Title: FAAH2 (Amidase domain-containing protein), Gallus gallus [R4GK17]

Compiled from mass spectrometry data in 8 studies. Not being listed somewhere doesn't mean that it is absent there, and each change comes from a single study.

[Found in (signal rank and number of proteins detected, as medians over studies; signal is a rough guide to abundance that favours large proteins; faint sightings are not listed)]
* DT40 cells; no. 2700 of 5100 (2 studies, 1800 to 3500)
* chondrogenic micromass culture; no. 2900 of 5900 (1 study)
* liver; no. 2800 of 5300 (1 study)
* brain; no. 3200 of 6300 (1 study)
* bursa of Fabricius (Gallus gallus with Reticuloendotheliosis virus); no. 3000 of 5600 (1 study)
* midbrain; no. 3600 of 5800 (1 study)

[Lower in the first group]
* chondrogenic micromass cultures from chicken embryonic limb bud chondroprogenitor cells; day 15 vs day 1 of chondrogenic culture: 2.1× (n=3)
* chondrogenic micromass cultures from chicken embryonic limb bud chondroprogenitor cells; day 6 vs day 1 of chondrogenic culture: 2.5× (n=3)

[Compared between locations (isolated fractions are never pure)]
* Gallus gallus embryo cells; migrasomes (collagen) vs cell body: 1.4× higher (n=3)